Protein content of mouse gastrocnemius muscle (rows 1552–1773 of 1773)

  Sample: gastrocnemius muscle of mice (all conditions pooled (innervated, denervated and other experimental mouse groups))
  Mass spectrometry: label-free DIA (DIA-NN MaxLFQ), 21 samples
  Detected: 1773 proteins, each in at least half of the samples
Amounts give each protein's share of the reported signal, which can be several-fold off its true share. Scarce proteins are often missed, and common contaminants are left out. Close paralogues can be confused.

Protein FAM98B (Fam98b): 9.1 ppm, detected in 19 of 21; Nucleolar protein 56 (Nop56): 9 ppm, detected in 17 of 21; Clathrin light chain B (Cltb): 9 ppm, detected in 14 of 21; Microtubule-associated protein RP/EB family member 2 (Mapre2): 9 ppm, detected in 19 of 21; Inhibitor of carbonic anhydrase (Inhca): 8.9 ppm, detected in 20 of 21; ATP-dependent RNA helicase DHX15 (Dhx15): 8.9 ppm, detected in 19 of 21; Ig kappa chain V-II region 26-10 (P01631): 8.8 ppm, detected in 13 of 21; SEC23-interacting protein (Sec23ip): 8.8 ppm, detected in 13 of 21; Heterogeneous nuclear ribonucleoprotein L (Hnrnpl): 8.8 ppm, detected in 14 of 21; Ubiquitin-conjugating enzyme E2 variant 1 (Ube2v1): 8.8 ppm, detected in 15 of 21; Perilipin-3 (Plin3): 8.8 ppm, detected in 14 of 21; Eukaryotic translation initiation factor 5B (Eif5b): 8.8 ppm, detected in 20 of 21; ATP-dependent RNA helicase A (Dhx9): 8.8 ppm, detected in 16 of 21; Serine protease HTRA2, mitochondrial (Htra2): 8.7 ppm, detected in 19 of 21.
Cytochrome c oxidase copper chaperone (Cox17): 8.7 ppm; Nucleobindin-2 (Nucb2): 8.5 ppm, detected in 15 of 21; Large ribosomal subunit protein eL19 (Rpl19): 8.5 ppm, detected in 20 of 21; Tubulin polymerization-promoting protein (Tppp): 8.4 ppm, detected in 11 of 21; Protein PALS2 (Pals2): 8.4 ppm, detected in 18 of 21; COP9 signalosome complex subunit 8 (Cops8): 8.4 ppm, detected in 16 of 21; Large ribosomal subunit protein mL39 (Mrpl39): 8.4 ppm, detected in 18 of 21; Vacuolar protein sorting-associated protein 26A (Vps26a): 8.4 ppm, detected in 19 of 21; Threonine--tRNA ligase 2, cytoplasmic (Tars3): 8.4 ppm, detected in 18 of 21; Phosphatidylinositol-3-phosphatase SAC1 (Sacm1l): 8.4 ppm, detected in 16 of 21; Ectonucleoside triphosphate diphosphohydrolase 2 (Entpd2): 8.3 ppm, detected in 11 of 21; Vesicular integral-membrane protein VIP36 (Lman2): 8.3 ppm, detected in 14 of 21; Coatomer subunit beta (Copb1): 8.3 ppm, detected in 19 of 21; Eukaryotic translation initiation factor 2A (Eif2a): 8.3 ppm, detected in 12 of 21.
Laforin (Epm2a): 8.2 ppm, detected in 17 of 21; Nicotinamide/nicotinic acid mononucleotide adenylyltransferase 3 (Nmnat3): 8.2 ppm, detected in 13 of 21; Importin-7 (Ipo7): 8.2 ppm; Glutamate-rich WD repeat-containing protein 1 (Grwd1): 8.2 ppm, detected in 16 of 21; Eukaryotic translation initiation factor 2 subunit 2 (Eif2s2): 8.1 ppm, detected in 16 of 21; La-related protein 1 (Larp1): 8.1 ppm, detected in 19 of 21; Guanine deaminase (Gda): 8.1 ppm, detected in 19 of 21; Splicing factor U2AF 35 kDa subunit (U2af1): 8.1 ppm, detected in 18 of 21; Ras-related protein Rab-12 (Rab12): 8.1 ppm, detected in 19 of 21; Small nuclear ribonucleoprotein Sm D3 (Snrpd3): 8 ppm; Sialidase-2 (Neu2): 8 ppm, detected in 19 of 21; Glucose 1,6-bisphosphate synthase (Pgm2l1): 8 ppm, detected in 20 of 21; Scavenger receptor cysteine-rich type 1 protein M130 (Cd163): 8 ppm, detected in 14 of 21; Flotillin-2 (Flot2): 7.9 ppm, detected in 20 of 21.
Small ribosomal subunit protein mS29 (Dap3): 7.9 ppm, detected in 19 of 21; Elongation factor G, mitochondrial (Gfm1): 7.9 ppm, detected in 17 of 21; Eukaryotic translation initiation factor 3 subunit L (Eif3l): 7.9 ppm, detected in 16 of 21; Copper homeostasis protein cutC homolog (Cutc): 7.9 ppm, detected in 17 of 21; GDP-L-fucose synthase (Gfus): 7.9 ppm, detected in 17 of 21; TAR DNA-binding protein 43 (Tardbp): 7.9 ppm, detected in 20 of 21; Phosphatidylinositol transfer protein beta isoform (Pitpnb): 7.8 ppm; Nuclear migration protein nudC (Nudc): 7.8 ppm, detected in 14 of 21; Sulfotransferase 1A1 (Sult1a1): 7.8 ppm, detected in 17 of 21; V-type proton ATPase subunit E 1 (Atp6v1e1): 7.8 ppm, detected in 14 of 21; General vesicular transport factor p115 (Uso1): 7.8 ppm, detected in 20 of 21; Plexin domain-containing protein 2 (Plxdc2): 7.8 ppm; Large ribosomal subunit protein uL1m (Mrpl1): 7.7 ppm, detected in 20 of 21; Signal transducer and activator of transcription 3 (Stat3): 7.7 ppm, detected in 16 of 21.
Laminin subunit alpha-5 (Lama5): 7.6 ppm, detected in 13 of 21; Mitochondrial amidoxime reducing component 2 (Mtarc2): 7.6 ppm, detected in 19 of 21; T-complex protein 1 subunit eta (Cct7): 7.6 ppm, detected in 11 of 21; Small ribosomal subunit protein mS31 (Mrps31): 7.5 ppm, detected in 14 of 21; Sorting nexin-2 (Snx2): 7.5 ppm, detected in 13 of 21; Protein Z-dependent protease inhibitor (Serpina10): 7.5 ppm, detected in 17 of 21; [Pyruvate dehydrogenase (acetyl-transferring)] kinase isozyme 1, mitochondrial (Pdk1): 7.5 ppm, detected in 16 of 21; Serine/arginine-rich splicing factor 7 (Srsf7): 7.5 ppm, detected in 12 of 21; Selenoprotein P (Selenop): 7.5 ppm, detected in 17 of 21; Acyl-protein thioesterase 2 (Lypla2): 7.5 ppm, detected in 12 of 21; Potassium-transporting ATPase alpha chain 1 (Atp4a): 7.5 ppm, detected in 11 of 21; 14-3-3 protein eta (Ywhah): 7.4 ppm, detected in 16 of 21; 4-trimethylaminobutyraldehyde dehydrogenase (Aldh9a1): 7.4 ppm, detected in 14 of 21; Enoyl-[acyl-carrier-protein] reductase, mitochondrial (Mecr): 7.4 ppm, detected in 12 of 21.
Eukaryotic translation initiation factor 3 subunit M (Eif3m): 7.3 ppm, detected in 18 of 21; Phosphatidylinositol-binding clathrin assembly protein (Picalm): 7.2 ppm, detected in 11 of 21; Plastin-3 (Pls3): 7.2 ppm; Poly(rC)-binding protein 1 (Pcbp1): 7.1 ppm, detected in 12 of 21; N-acetylneuraminate-9-phosphate synthase (Nans): 7.1 ppm, detected in 18 of 21; Dihydropyrimidinase-related protein 3 (Dpysl3): 7 ppm, detected in 13 of 21; Deoxynucleoside triphosphate triphosphohydrolase SAMHD1 (Samhd1): 7 ppm, detected in 17 of 21; Iron-sulfur cluster assembly factor IBA57, mitochondrial (Iba57): 7 ppm, detected in 14 of 21; Eukaryotic translation initiation factor 3 subunit D (Eif3d): 6.9 ppm, detected in 19 of 21; 5'-AMP-activated protein kinase subunit gamma-3 (Prkag3): 6.9 ppm, detected in 16 of 21; Ubiquitin carboxyl-terminal hydrolase 7 (Usp7): 6.9 ppm, detected in 18 of 21; Ankyrin repeat and SOCS box protein 2 (Asb2): 6.8 ppm, detected in 19 of 21; Chloride channel protein 1 (Clcn1): 6.8 ppm, detected in 19 of 21; MYG1 exonuclease (Myg1): 6.7 ppm, detected in 14 of 21.
Alpha-endosulfine (Ensa): 6.5 ppm, detected in 13 of 21; Ig lambda-1 chain C region (P01843): 6.5 ppm, detected in 18 of 21; Large ribosomal subunit protein eL22 (Rpl22): 6.5 ppm, detected in 12 of 21; Cullin-associated NEDD8-dissociated protein 1 (Cand1): 6.5 ppm, detected in 18 of 21; Zinc-regulated GTPase metalloprotein activator 1 (Zng1): 6.4 ppm, detected in 17 of 21; RWD domain-containing protein 1 (Rwdd1): 6.4 ppm, detected in 15 of 21; Coiled-coil domain-containing protein 127 (Ccdc127): 6.4 ppm, detected in 11 of 21; Large ribosomal subunit protein eL43 (Rpl37a): 6.4 ppm, detected in 17 of 21; Leiomodin-2 (Lmod2): 6.3 ppm, detected in 13 of 21; Mitofusin-1 (Mfn1): 6.3 ppm, detected in 19 of 21; NAD kinase 2, mitochondrial (Nadk2): 6.2 ppm, detected in 13 of 21; Small ribosomal subunit protein mS22 (Mrps22): 6.2 ppm, detected in 13 of 21; U5 small nuclear ribonucleoprotein 200 kDa helicase (Snrnp200): 6.2 ppm, detected in 19 of 21; NIF3-like protein 1 (Nif3l1): 6.1 ppm, detected in 13 of 21.
Polypyrimidine tract-binding protein 1 (Ptbp1): 6.1 ppm, detected in 12 of 21; Tubulointerstitial nephritis antigen-like (Tinagl1): 6.1 ppm, detected in 17 of 21; Presequence protease, mitochondrial (Pitrm1): 6 ppm, detected in 12 of 21; SUMO-activating enzyme subunit 1 (Sae1): 6 ppm, detected in 15 of 21; Actin-related protein 2/3 complex subunit 3 (Arpc3): 6 ppm, detected in 12 of 21; Ubiquitin-protein ligase E3A (Ube3a): 5.9 ppm, detected in 15 of 21; Proteasome activator complex subunit 3 (Psme3): 5.9 ppm, detected in 15 of 21; Glutaminase kidney isoform, mitochondrial (Gls): 5.9 ppm, detected in 14 of 21; Microtubule-associated protein 1B (Map1b): 5.8 ppm, detected in 14 of 21; Homer protein homolog 1 (Homer1): 5.8 ppm, detected in 15 of 21; ATP-dependent RNA helicase DDX3Y (Ddx3y): 5.8 ppm, detected in 12 of 21; Syncoilin (Sync): 5.8 ppm, detected in 15 of 21; WD40 repeat-containing protein SMU1 (Smu1): 5.8 ppm, detected in 17 of 21; Tubulin-folding cofactor B (Tbcb): 5.8 ppm, detected in 16 of 21.
Peptidyl-prolyl cis-trans isomerase FKBP7 (Fkbp7): 5.7 ppm, detected in 14 of 21; Complement component C8 beta chain (C8b): 5.7 ppm, detected in 14 of 21; Ankyrin repeat domain-containing protein 23 (Ankrd23): 5.7 ppm, detected in 14 of 21; N-alpha-acetyltransferase 25, NatB auxiliary subunit (Naa25): 5.7 ppm, detected in 13 of 21; Protein-lysine N-trimethyltransferase SMYD5 (Smyd5): 5.6 ppm, detected in 19 of 21; RAC-alpha serine/threonine-protein kinase (Akt1): 5.6 ppm, detected in 13 of 21; E3 ubiquitin-protein ligase HUWE1 (Huwe1): 5.6 ppm, detected in 13 of 21; Enoyl-CoA delta isomerase 2 (Eci2): 5.5 ppm, detected in 13 of 21; NEDD8-activating enzyme E1 regulatory subunit (Nae1): 5.5 ppm, detected in 17 of 21; Small ribosomal subunit protein bS6m (Mrps6): 5.5 ppm, detected in 19 of 21; Large ribosomal subunit protein eL34 (Rpl34): 5.4 ppm, detected in 15 of 21; N-alpha-acetyltransferase 20 (Naa20): 5.4 ppm, detected in 19 of 21; Cell surface glycoprotein MUC18 (Mcam): 5.4 ppm, detected in 12 of 21; Cysteine and glycine-rich protein 1 (Csrp1): 5.4 ppm, detected in 17 of 21.
DnaJ homolog subfamily B member 5 (Dnajb5): 5.3 ppm, detected in 13 of 21; N-alpha-acetyltransferase 15, NatA auxiliary subunit (Naa15): 5.3 ppm, detected in 13 of 21; Sulfide:quinone oxidoreductase, mitochondrial (Sqor): 5.2 ppm, detected in 18 of 21; Ras-related GTP-binding protein C (Rragc): 5.2 ppm, detected in 18 of 21; Heat shock protein 105 kDa (Hsph1): 5.2 ppm, detected in 13 of 21; Alpha-amylase 1 (Amy1/Amy2a5): 5.2 ppm, detected in 15 of 21; Plasma membrane calcium-transporting ATPase 1 (Atp2b1): 5.2 ppm, detected in 14 of 21; NADPH--cytochrome P450 reductase (Por): 5.1 ppm, detected in 13 of 21; NADH dehydrogenase [ubiquinone] 1 alpha subcomplex assembly factor 2 (Ndufaf2): 5.1 ppm, detected in 17 of 21; Lysosomal alpha-glucosidase (Gaa): 5.1 ppm, detected in 15 of 21; Apoptosis inhibitor 5 (Api5): 5 ppm, detected in 13 of 21; Protein cordon-bleu (Cobl): 5 ppm, detected in 13 of 21; LIM and calponin homology domains-containing protein 1 (Limch1): 5 ppm, detected in 12 of 21; S-methyl-5'-thioadenosine phosphorylase (Mtap): 5 ppm, detected in 19 of 21.
Tenascin (Tnc): 5 ppm, detected in 15 of 21; Torsin-1A-interacting protein 2 (Tor1aip2): 4.9 ppm, detected in 17 of 21; Calpastatin (Cast): 4.8 ppm, detected in 13 of 21; Major urinary protein 18 (Mup18/Mup17/Mup6/…): 4.8 ppm, detected in 11 of 21; DnaJ homolog subfamily A member 1 (Dnaja1): 4.8 ppm, detected in 18 of 21; MAP kinase-activated protein kinase 3 (Mapkapk3): 4.8 ppm, detected in 13 of 21; DCC-interacting protein 13-alpha (Appl1): 4.6 ppm, detected in 17 of 21; Lysosomal protective protein (Ctsa): 4.6 ppm, detected in 15 of 21; Lysosome-associated membrane glycoprotein 2 (Lamp2): 4.6 ppm, detected in 14 of 21; Cytoplasmic dynein 1 light intermediate chain 1 (Dync1li1): 4.6 ppm, detected in 14 of 21; Metaxin-1 (Mtx1): 4.5 ppm, detected in 15 of 21; BSD domain-containing protein 1 (Bsdc1): 4.5 ppm, detected in 11 of 21; Golgi apparatus protein 1 (Glg1): 4.5 ppm, detected in 16 of 21; Tubulin--tyrosine ligase-like protein 12 (Ttll12): 4.4 ppm, detected in 14 of 21.
Cytoglobin (Cygb): 4.4 ppm, detected in 12 of 21; Calcium/calmodulin-dependent protein kinase type II subunit beta (Camk2b): 4.4 ppm, detected in 15 of 21; Tight junction protein 1 (Tjp1): 4.4 ppm, detected in 14 of 21; Torsin-1B (Tor1b): 4.3 ppm, detected in 14 of 21; NHL repeat-containing protein 2 (Nhlrc2): 4.3 ppm, detected in 20 of 21; UDP-N-acetylglucosamine--peptide N-acetylglucosaminyltransferase 110 kDa subunit (Ogt): 4.3 ppm, detected in 17 of 21; Tricarboxylate transport protein, mitochondrial (Slc25a1): 4.3 ppm, detected in 12 of 21; Sodium channel protein type 4 subunit alpha (Scn4a): 4.2 ppm, detected in 17 of 21; Protein phosphatase 1F (Ppm1f): 4.2 ppm, detected in 11 of 21; Sickle tail protein (Skt): 4.2 ppm, detected in 14 of 21; Actin-binding LIM protein 2 (Ablim2): 4.2 ppm, detected in 13 of 21; Protein disulfide isomerase Creld1 (Creld1): 4.2 ppm, detected in 13 of 21; Exopolyphosphatase PRUNE1 (Prune1): 4.2 ppm, detected in 12 of 21; Podocan (Podn): 4.1 ppm, detected in 15 of 21.
Microtubule-associated protein RP/EB family member 1 (Mapre1): 3.9 ppm, detected in 11 of 21; Probable E3 ubiquitin-protein ligase HERC4 (Herc4): 3.9 ppm, detected in 17 of 21; Acetyl-CoA acetyltransferase, cytosolic (Acat2): 3.8 ppm, detected in 18 of 21; Coactosin-like protein (Cotl1): 3.8 ppm, detected in 11 of 21; UDP-glucose 6-dehydrogenase (Ugdh): 3.8 ppm, detected in 12 of 21; Ig heavy chain V region MOPC 47A (P01786): 3.8 ppm, detected in 16 of 21; Cysteine and histidine-rich domain-containing protein 1 (Chordc1): 3.8 ppm, detected in 15 of 21; Interferon-activable protein 211 (Ifi211): 3.7 ppm, detected in 15 of 21; Nucleoredoxin (Nxn): 3.7 ppm, detected in 14 of 21; Serine/threonine-protein phosphatase 6 catalytic subunit (Ppp6c): 3.7 ppm, detected in 16 of 21; Leiomodin-1 (Lmod1): 3.7 ppm, detected in 14 of 21; Choline transporter-like protein 1 (Slc44a1): 3.7 ppm, detected in 14 of 21; Stromal cell-derived factor 2 (Sdf2): 3.6 ppm, detected in 15 of 21; E3 SUMO-protein ligase RanBP2 (Ranbp2): 3.5 ppm, detected in 14 of 21.
NADH-ubiquinone oxidoreductase chain 2 (mt-Nd2): 3.5 ppm, detected in 13 of 21; Actin-related protein 2/3 complex subunit 1A (Arpc1a): 3.5 ppm, detected in 13 of 21; Small glutamine-rich tetratricopeptide repeat-containing protein alpha (Sgta): 3.4 ppm, detected in 12 of 21; Alanyl-tRNA editing protein Aarsd1 (Aarsd1): 3.3 ppm, detected in 13 of 21; Methyl-CpG-binding protein 2 (Mecp2): 3.2 ppm, detected in 19 of 21; Evolutionarily conserved signaling intermediate in Toll pathway, mitochondrial (Ecsit): 3.2 ppm, detected in 15 of 21; Cytoplasmic FMR1-interacting protein 1 (Cyfip1): 3.1 ppm, detected in 11 of 21; Nardilysin (Nrdc): 3.1 ppm, detected in 12 of 21; Alpha-mannosidase 2x (Man2a2): 3.1 ppm, detected in 16 of 21; Peroxisomal acyl-coenzyme A oxidase 1 (Acox1): 3.1 ppm, detected in 12 of 21; Importin-4 (Ipo4): 3 ppm, detected in 16 of 21; BAG family molecular chaperone regulator 5 (Bag5): 3 ppm, detected in 14 of 21; Protein transport protein Sec24A (Sec24a): 2.9 ppm, detected in 13 of 21; Glutaredoxin-2, mitochondrial (Glrx2): 2.9 ppm, detected in 11 of 21.
PGC-1 and ERR-induced regulator in muscle protein 1 (Perm1): 2.8 ppm, detected in 11 of 21; Large ribosomal subunit protein mL53 (Mrpl53): 2.7 ppm, detected in 13 of 21; Ubiquitin-like protein 3 (Ubl3): 2.5 ppm, detected in 13 of 21; Wolframin (Wfs1): 2.5 ppm, detected in 13 of 21; Thrombospondin-1 (Thbs1): 2.4 ppm, detected in 12 of 21; Protein mago nashi homolog (Magoh/Magohb): 2.4 ppm, detected in 13 of 21; Beta-arrestin-1 (Arrb1): 2.4 ppm, detected in 11 of 21; DEP domain-containing mTOR-interacting protein (Deptor): 2.4 ppm, detected in 16 of 21; Prothymosin alpha (Ptma): 2.3 ppm, detected in 12 of 21; Chromodomain-helicase-DNA-binding protein 4 (Chd4): 2.3 ppm, detected in 14 of 21; Cyclin-dependent kinase 16 (Cdk16): 2.2 ppm, detected in 11 of 21; Lupus La protein homolog (Ssb): 2.1 ppm, detected in 11 of 21; RNA-binding protein Musashi homolog 2 (Msi2): 2.1 ppm, detected in 12 of 21; Developmentally-regulated GTP-binding protein 2 (Drg2): 2 ppm, detected in 14 of 21.
VIP36-like protein (Lman2l): 1.8 ppm, detected in 12 of 21; Ubiquitin carboxyl-terminal hydrolase 24 (Usp24): 1.8 ppm, detected in 16 of 21; Small ribosomal subunit protein uS2m (Mrps2): 1.7 ppm, detected in 14 of 21; Golgi to ER traffic protein 4 homolog (Get4): 1.6 ppm, detected in 12 of 21; Vacuolar protein sorting-associated protein 45 (Vps45): 1.6 ppm, detected in 13 of 21; Phosphoribosyl pyrophosphate synthase-associated protein 2 (Prpsap2): 1.6 ppm, detected in 14 of 21; Exosome complex component RRP41 (Exosc4): 1.6 ppm, detected in 13 of 21; V-type proton ATPase subunit H (Atp6v1h): 1.5 ppm, detected in 11 of 21; Cytochrome b-245 chaperone 1 (Cybc1): 1.3 ppm, detected in 11 of 21; Serine hydrolase-like protein (Serhl): 1.1 ppm, detected in 11 of 21; EF-hand domain-containing protein D2 (Efhd2): 1 ppm, detected in 13 of 21; Oxidoreductase NAD-binding domain-containing protein 1 (Oxnad1): 0.64 ppm, detected in 11 of 21.